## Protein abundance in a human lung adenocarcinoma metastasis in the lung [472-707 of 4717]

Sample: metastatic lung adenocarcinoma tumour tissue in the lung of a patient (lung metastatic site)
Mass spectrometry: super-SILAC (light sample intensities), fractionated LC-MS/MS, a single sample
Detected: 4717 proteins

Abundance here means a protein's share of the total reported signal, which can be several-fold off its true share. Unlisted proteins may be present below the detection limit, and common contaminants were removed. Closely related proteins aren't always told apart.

472. RUVBL1 (RuvB-like 1) [Q9Y265] | 0.029%
473. PSMD2 (26S proteasome non-ATPase regulatory subunit 2) [Q13200] | 0.029%
474. USP14 (Ubiquitin carboxyl-terminal hydrolase 14) [P54578] | 0.029%
475. FDPS (Farnesyl pyrophosphate synthase) [P14324] | 0.029%
476. CAPZA2 (F-actin-capping protein subunit alpha-2) [P47755] | 0.029%
477. EIF4H (Eukaryotic translation initiation factor 4H) [Q15056] | 0.029%
478. ARF4 (ADP-ribosylation factor 4) [P18085] | 0.029%
479. EIF4G1 (Eukaryotic translation initiation factor 4 gamma 1) [Q04637] | 0.029%
480. SRI (Sorcin) [P30626] | 0.029%
481. RAD23B (UV excision repair protein RAD23 homolog B) [P54727] | 0.029%
482. RPL24 (Large ribosomal subunit protein eL24) [P83731] | 0.028%
483. JPT1 (Jupiter microtubule associated homolog 1) [Q9UK76] | 0.028%
484. COPB1 (Coatomer subunit beta) [P53618] | 0.028%
485. PSMA3 (Proteasome subunit alpha type-3) [P25788] | 0.028%
486. HIBADH (3-hydroxyisobutyrate dehydrogenase, mitochondrial) [P31937] | 0.028%
487. RPL31 (Large ribosomal subunit protein eL31) [P62899] | 0.028%
488. RPS7 (Small ribosomal subunit protein eS7) [P62081] | 0.028%
489. PAPSS2 (Bifunctional 3'-phosphoadenosine 5'-phosphosulfate synthase 2) [O95340] | 0.028%
490. MYDGF (Myeloid-derived growth factor) [Q969H8] | 0.028%
491. CACYBP (Calcyclin-binding protein) [Q9HB71] | 0.028%
492. SEPTIN11 (Septin-11) [Q9NVA2] | 0.028%
493. SUB1 (Activated RNA polymerase II transcriptional coactivator p15) [P53999] | 0.028%
494. ARPC1B (Actin-related protein 2/3 complex subunit 1B) [O15143] | 0.028%
495. PSMC2 (26S proteasome regulatory subunit 7) [P35998] | 0.028%
496. RBM14 (RNA-binding protein 14) [Q96PK6] | 0.028%
497. SERPINF1 (Pigment epithelium-derived factor) [P36955] | 0.028%
498. SRSF2 (Serine/arginine-rich splicing factor 2) [Q01130] | 0.028%
499. PPA2 (Inorganic pyrophosphatase 2, mitochondrial) [Q9H2U2] | 0.028%
500. DLD (Dihydrolipoyl dehydrogenase, mitochondrial) [P09622] | 0.028%
501. HNRNPAB (Heterogeneous nuclear ribonucleoprotein A/B) [Q99729] | 0.028%
502. SHMT2 (Serine hydroxymethyltransferase, mitochondrial) [P34897] | 0.027%
503. PGLS (6-phosphogluconolactonase) [O95336] | 0.027%
504. RPL35 (Large ribosomal subunit protein uL29) [P42766] | 0.027%
505. AHSA1 (Activator of 90 kDa heat shock protein ATPase homolog 1) [O95433] | 0.027%
506. SSRP1 (FACT complex subunit SSRP1) [Q08945] | 0.027%
507. TRAP1 (Heat shock protein 75 kDa, mitochondrial) [Q12931] | 0.027%
508. RPL18 (Large ribosomal subunit protein eL18) [Q07020] | 0.027%
509. ERP44 (Endoplasmic reticulum resident protein 44) [Q9BS26] | 0.027%
510. CD44 (CD44 antigen) [P16070] | 0.027%
511. PSMA7 (Proteasome subunit alpha type-7) [O14818] | 0.027%
512. LTA4H (Leukotriene A-4 hydrolase) [P09960] | 0.027%
513. UBE2V1 (Ubiquitin-conjugating enzyme E2 variant 1) [Q13404] | 0.027%
514. MARCKSL1 (MARCKS-related protein) [P49006] | 0.027%
515. HNRNPR (Heterogeneous nuclear ribonucleoprotein R) [O43390] | 0.027%
516. RPS19 (Small ribosomal subunit protein eS19) [P39019] | 0.027%
517. EIF3A (Eukaryotic translation initiation factor 3 subunit A) [Q14152] | 0.027%
518. PCNA (Proliferating cell nuclear antigen) [P12004] | 0.027%
519. ATP5PO (ATP synthase peripheral stalk subunit OSCP, mitochondrial) [P48047] | 0.027%
520. PRDX3 (Thioredoxin-dependent peroxide reductase, mitochondrial) [P30048] | 0.027%
521. HBG2/HBG1 (Hemoglobin subunit gamma-2) [P69892] | 0.027%
522. RALY (RNA-binding protein Raly) [Q9UKM9] | 0.026%
523. PSMC6 (26S proteasome regulatory subunit 10B) [P62333] | 0.026%
524. NAPA (Alpha-soluble NSF attachment protein) [P54920] | 0.026%
525. AGRN (Agrin) [O00468] | 0.026%
526. PRELP (Prolargin) [P51888] | 0.026%
527. SELENBP1 (Methanethiol oxidase) [Q13228] | 0.026%
528. HEXB (Beta-hexosaminidase subunit beta) [P07686] | 0.026%
529. RPS27L (Ribosomal protein eS27-like) [Q71UM5] | 0.026%
530. XP_005267638 | 0.026%
531. CD9 (CD9 antigen) [P21926] | 0.026%
532. MGST1 (Microsomal glutathione S-transferase 1) [P10620] | 0.026%
533. TPR (Nucleoprotein TPR) [P12270] | 0.025%
534. KHDRBS1 (KH domain-containing, RNA-binding, signal transduction-associated protein 1) [Q07666] | 0.025%
535. RPS6 (Small ribosomal subunit protein eS6) [P62753] | 0.025%
536. CPNE3 (Copine-3) [O75131] | 0.025%
537. HINT1 (Adenosine 5'-monophosphoramidase HINT1) [P49773] | 0.025%
538. CNN2 (Calponin-2) [Q99439] | 0.025%
539. LAMP1 (Lysosome-associated membrane glycoprotein 1) [P11279] | 0.025%
540. EIF6 (Eukaryotic translation initiation factor 6) [P56537] | 0.025%
541. NPEPPS (Puromycin-sensitive aminopeptidase) [P55786] | 0.025%
542. XP_005252940 | 0.025%
543. IARS2 (Isoleucine--tRNA ligase, mitochondrial) [Q9NSE4] | 0.025%
544. SF3B3 (Splicing factor 3B subunit 3) [Q15393] | 0.025%
545. ARPC2 (Actin-related protein 2/3 complex subunit 2) [O15144] | 0.025%
546. RPS28 (Small ribosomal subunit protein eS28) [P62857] | 0.025%
547. DCTN1 (Dynactin subunit 1) [Q14203] | 0.025%
548. RPL21 (Large ribosomal subunit protein eL21) [P46778] | 0.025%
549. XP_005269408 | 0.025%
550. DDX1 (ATP-dependent RNA helicase DDX1) [Q92499] | 0.024%
551. EIF4A3 (Eukaryotic initiation factor 4A-III) [P38919] | 0.024%
552. ECH1 (Delta(3,5)-Delta(2,4)-dienoyl-CoA isomerase, mitochondrial) [Q13011] | 0.024%
553. MAPRE1 (Microtubule-associated protein RP/EB family member 1) [Q15691] | 0.024%
554. ILF2 (Interleukin enhancer-binding factor 2) [Q12905] | 0.024%
555. RPL14 (Large ribosomal subunit protein eL14) [P50914] | 0.024%
556. AKR1B1 (Aldo-keto reductase family 1 member B1) [P15121] | 0.024%
557. XP_005260463 | 0.024%
558. YARS1 (Tyrosine--tRNA ligase, cytoplasmic) [P54577] | 0.024%
559. EPHX1 (Epoxide hydrolase 1) [P07099] | 0.024%
560. JPT2 (Jupiter microtubule associated homolog 2) [Q9H910] | 0.024%
561. MYOF (Myoferlin) [Q9NZM1] | 0.024%
562. NSFL1C (NSFL1 cofactor p47) [Q9UNZ2] | 0.024%
563. SEC24C (Protein transport protein Sec24C) [P53992] | 0.024%
564. DDOST (Dolichyl-diphosphooligosaccharide--protein glycosyltransferase 48 kDa subunit) [P39656] | 0.024%
565. PFN2 (Profilin-2) [P35080] | 0.024%
566. PFKL (ATP-dependent 6-phosphofructokinase, liver type) [P17858] | 0.024%
567. APOH (Beta-2-glycoprotein 1) [P02749] | 0.024%
568. XP_006710598 | 0.024%
569. CAST (Calpastatin) [P20810] | 0.023%
570. ACADM (Medium-chain specific acyl-CoA dehydrogenase, mitochondrial) [P11310] | 0.023%
571. SUSD2 (Sushi domain-containing protein 2) [Q9UGT4] | 0.023%
572. RPL36AL/RPL36A (Ribosomal protein eL42-like) [Q969Q0] | 0.023%
573. GSPT1 (Eukaryotic peptide chain release factor GTP-binding subunit ERF3A) [P15170] | 0.023%
574. STOML2 (Stomatin-like protein 2, mitochondrial) [Q9UJZ1] | 0.023%
575. LMAN2 (Vesicular integral-membrane protein VIP36) [Q12907] | 0.023%
576. RPL32 (Large ribosomal subunit protein eL32) [P62910] | 0.023%
577. ERH (Enhancer of rudimentary homolog) [P84090] | 0.023%
578. LRRC59 (Leucine-rich repeat-containing protein 59) [Q96AG4] | 0.023%
579. TXNRD1 (Thioredoxin reductase 1, cytoplasmic) [Q16881] | 0.023%
580. SNU13 (NHP2-like protein 1) [P55769] | 0.023%
581. SLC3A2 (Amino acid transporter heavy chain SLC3A2) [P08195] | 0.023%
582. SARS1 (Serine--tRNA ligase, cytoplasmic) [P49591] | 0.023%
583. PAK2 (Serine/threonine-protein kinase PAK 2) [Q13177] | 0.023%
584. ACAT1 (Acetyl-CoA acetyltransferase, mitochondrial) [P24752] | 0.023%
585. NAP1L4 (Nucleosome assembly protein 1-like 4) [Q99733] | 0.023%
586. NIPSNAP2 (Protein NipSnap homolog 2) [O75323] | 0.023%
587. GART (Trifunctional purine biosynthetic protein adenosine-3) [P22102] | 0.023%
588. MAPK1 (Mitogen-activated protein kinase 1) [P28482] | 0.023%
589. CYB5R3 (NADH-cytochrome b5 reductase 3) [P00387] | 0.023%
590. LYPLA1 (Acyl-protein thioesterase 1) [O75608] | 0.023%
591. PSMD11 (26S proteasome non-ATPase regulatory subunit 11) [O00231] | 0.023%
592. DBNL (Drebrin-like protein) [Q9UJU6] | 0.022%
593. SSBP1 (Single-stranded DNA-binding protein, mitochondrial) [Q04837] | 0.022%
594. PACSIN2 (Protein kinase C and casein kinase substrate in neurons protein 2) [Q9UNF0] | 0.022%
595. EFTUD2 (116 kDa U5 small nuclear ribonucleoprotein component) [Q15029] | 0.022%
596. PSMA4 (Proteasome subunit alpha type-4) [P25789] | 0.022%
597. SNRNP200 (U5 small nuclear ribonucleoprotein 200 kDa helicase) [O75643] | 0.022%
598. ATP6V1A (V-type proton ATPase catalytic subunit A) [P38606] | 0.022%
599. RPL27 (Large ribosomal subunit protein eL27) [P61353] | 0.022%
600. SEPTIN2 (Septin-2) [Q15019] | 0.022%
601. SF3B2 (Splicing factor 3B subunit 2) [Q13435] | 0.022%
602. ARCN1 (Coatomer subunit delta) [P48444] | 0.022%
603. STMN1 (Stathmin) [P16949] | 0.022%
604. RPL36 (Large ribosomal subunit protein eL36) [Q9Y3U8] | 0.022%
605. TPM4 (Tropomyosin alpha-4 chain) [P67936] | 0.022%
606. FSCN1 (Fascin) [Q16658] | 0.022%
607. OTUB1 (Ubiquitin thioesterase OTUB1) [Q96FW1] | 0.022%
608. KYNU (Kynureninase) [Q16719] | 0.022%
609. ACADVL (Very long-chain specific acyl-CoA dehydrogenase, mitochondrial) [P49748] | 0.022%
610. RANBP1 (Ran-specific GTPase-activating protein) [P43487] | 0.022%
611. ETF1 (Eukaryotic peptide chain release factor subunit 1) [P62495] | 0.022%
612. PDLIM5 (PDZ and LIM domain protein 5) [Q96HC4] | 0.021%
613. PPL (Periplakin) [O60437] | 0.021%
614. PYGL (Glycogen phosphorylase, liver form) [P06737] | 0.021%
615. H1-4 (Histone H1.4) [P10412] | 0.021%
616. TES (Testin) [Q9UGI8] | 0.021%
617. CDC42 (Cell division control protein 42 homolog) [P60953] | 0.021%
618. LONP1 (Lon protease homolog, mitochondrial) [P36776] | 0.021%
619. A2M (Alpha-2-macroglobulin) [P01023] | 0.021%
620. PSMD4 (26S proteasome non-ATPase regulatory subunit 4) [P55036] | 0.021%
621. RPL10 (Large ribosomal subunit protein uL16) [P27635] | 0.021%
622. SCPEP1 (Retinoid-inducible serine carboxypeptidase) [Q9HB40] | 0.021%
623. HADH (Hydroxyacyl-coenzyme A dehydrogenase, mitochondrial) [Q16836] | 0.021%
624. ACAA2 (3-ketoacyl-CoA thiolase, mitochondrial) [P42765] | 0.021%
625. CNN3 (Calponin-3) [Q15417] | 0.021%
626. PSMC5 (26S proteasome regulatory subunit 8) [P62195] | 0.021%
627. PSMC3 (26S proteasome regulatory subunit 6A) [P17980] | 0.021%
628. MT-CO2 (Cytochrome c oxidase subunit 2) [P00403] | 0.021%
629. SERBP1 (SERPINE1 mRNA-binding protein 1) [Q8NC51] | 0.021%
630. PSPC1 (Paraspeckle component 1) [Q8WXF1] | 0.021%
631. XP_005255284 | 0.021%
632. ALDOC (Fructose-bisphosphate aldolase C) [P09972] | 0.02%
633. NIBAN2 (Protein Niban 2) [Q96TA1] | 0.02%
634. CRAT (Carnitine O-acetyltransferase) [P43155] | 0.02%
635. FKBP3 (Peptidyl-prolyl cis-trans isomerase FKBP3) [Q00688] | 0.02%
636. GC (Vitamin D-binding protein) [P02774] | 0.02%
637. FUS (RNA-binding protein FUS) [P35637] | 0.02%
638. SET (Protein SET) [Q01105] | 0.02%
639. PGRMC1 (Membrane-associated progesterone receptor component 1) [O00264] | 0.02%
640. USP5 (Ubiquitin carboxyl-terminal hydrolase 5) [P45974] | 0.02%
641. DCN (Decorin) [P07585] | 0.02%
642. MANF (Mesencephalic astrocyte-derived neurotrophic factor) [P55145] | 0.02%
643. DDB1 (DNA damage-binding protein 1) [Q16531] | 0.02%
644. TTLL12 (Tubulin--tyrosine ligase-like protein 12) [Q14166] | 0.02%
645. VDAC3 (Non-selective voltage-gated ion channel VDAC3) [Q9Y277] | 0.02%
646. GRB7 (Growth factor receptor-bound protein 7) [Q14451] | 0.02%
647. MTPN (Myotrophin) [P58546] | 0.02%
648. ELAVL1 (ELAV-like protein 1) [Q15717] | 0.02%
649. GFUS (GDP-L-fucose synthase) [Q13630] | 0.02%
650. IMPDH2 (Inosine-5'-monophosphate dehydrogenase 2) [P12268] | 0.02%
651. RANGAP1 (Ran GTPase-activating protein 1) [P46060] | 0.02%
652. RPS20 (Small ribosomal subunit protein uS10) [P60866] | 0.02%
653. FAH (Fumarylacetoacetase) [P16930] | 0.02%
654. RAB2A (Ras-related protein Rab-2A) [P61019] | 0.02%
655. DHX15 (ATP-dependent RNA helicase DHX15) [O43143] | 0.02%
656. UBE2L3 (Ubiquitin-conjugating enzyme E2 L3) [P68036] | 0.02%
657. TMPO (Lamina-associated polypeptide 2, isoform alpha) [P42166] | 0.02%
658. HP1BP3 (Heterochromatin protein 1-binding protein 3) [Q5SSJ5] | 0.02%
659. SFXN1 (Sideroflexin-1) [Q9H9B4] | 0.019%
660. PSMB1 (Proteasome subunit beta type-1) [P20618] | 0.019%
661. PSMD3 (26S proteasome non-ATPase regulatory subunit 3) [O43242] | 0.019%
662. NPC2 (NPC intracellular cholesterol transporter 2) [P61916] | 0.019%
663. GSTK1 (Glutathione S-transferase kappa 1) [Q9Y2Q3] | 0.019%
664. GDI1 (Rab GDP dissociation inhibitor alpha) [P31150] | 0.019%
665. TXNL1 (Thioredoxin-like protein 1) [O43396] | 0.019%
666. USO1 (General vesicular transport factor p115) [O60763] | 0.019%
667. CNOT1 (CCR4-NOT transcription complex subunit 1) [A5YKK6] | 0.019%
668. RPL19 (Large ribosomal subunit protein eL19) [P84098] | 0.019%
669. PRMT1 (Protein arginine N-methyltransferase 1) [Q99873] | 0.019%
670. GSTO1 (Glutathione S-transferase omega-1) [P78417] | 0.019%
671. G3BP1 (Ras GTPase-activating protein-binding protein 1) [Q13283] | 0.019%
672. SAMHD1 (Deoxynucleoside triphosphate triphosphohydrolase SAMHD1) [Q9Y3Z3] | 0.019%
673. CFB (Complement factor B) [P00751] | 0.019%
674. SLC25A1 (Tricarboxylate transport protein, mitochondrial) [P53007] | 0.019%
675. DNAJA1 (DnaJ homolog subfamily A member 1) [P31689] | 0.019%
676. SF3A1 (Splicing factor 3A subunit 1) [Q15459] | 0.019%
677. SRP68 (Signal recognition particle subunit SRP68) [Q9UHB9] | 0.019%
678. SRP72 (Signal recognition particle subunit SRP72) [O76094] | 0.019%
679. CLTA (Clathrin light chain A) [P09496] | 0.019%
680. CNPY2 (Protein canopy homolog 2) [Q9Y2B0] | 0.018%
681. PUF60 (Poly(U)-binding-splicing factor PUF60) [Q9UHX1] | 0.018%
682. TDRD7 (Tudor domain-containing protein 7) [Q8NHU6] | 0.018%
683. ATP5F1C (ATP synthase F(1) complex subunit gamma, mitochondrial) [P36542] | 0.018%
684. ATP5PF (ATP synthase peripheral stalk subunit F6, mitochondrial) [P18859] | 0.018%
685. CALU (Calumenin) [O43852] | 0.018%
686. TOMM70 (Mitochondrial import receptor subunit TOM70) [O94826] | 0.018%
687. AGFG1 (Arf-GAP domain and FG repeat-containing protein 1) [P52594] | 0.018%
688. AARS1 (Alanine--tRNA ligase, cytoplasmic) [P49588] | 0.018%
689. LIMA1 (LIM domain and actin-binding protein 1) [Q9UHB6] | 0.018%
690. PPM1G (Protein phosphatase 1G) [O15355] | 0.018%
691. PPT1 (Palmitoyl-protein thioesterase 1) [P50897] | 0.018%
692. RPL15 (Large ribosomal subunit protein eL15) [P61313] | 0.018%
693. SAR1A (Small COPII coat GTPase SAR1A) [Q9NR31] | 0.018%
694. PSMD5 (26S proteasome non-ATPase regulatory subunit 5) [Q16401] | 0.018%
695. BGN (Biglycan) [P21810] | 0.018%
696. CORO1A (Coronin-1A) [P31146] | 0.018%
697. XP_005254709 | 0.018%
698. CDH1 (Cadherin-1) [P12830] | 0.018%
699. ATL3 (Atlastin-3) [Q6DD88] | 0.018%
700. SUCLG1 (Succinate--CoA ligase [ADP/GDP-forming] subunit alpha, mitochondrial) [P53597] | 0.018%
701. DPP3 (Dipeptidyl peptidase 3) [Q9NY33] | 0.018%
702. ACTR1A (Alpha-centractin) [P61163] | 0.018%
703. SNX2 (Sorting nexin-2) [O60749] | 0.018%
704. NID2 (Nidogen-2) [Q14112] | 0.018%
705. ESYT1 (Extended synaptotagmin-1) [Q9BSJ8] | 0.018%
706. UQCRC2 (Cytochrome b-c1 complex subunit 2, mitochondrial) [P22695] | 0.017%
707. VCAN (Versican core protein) [P13611] | 0.017%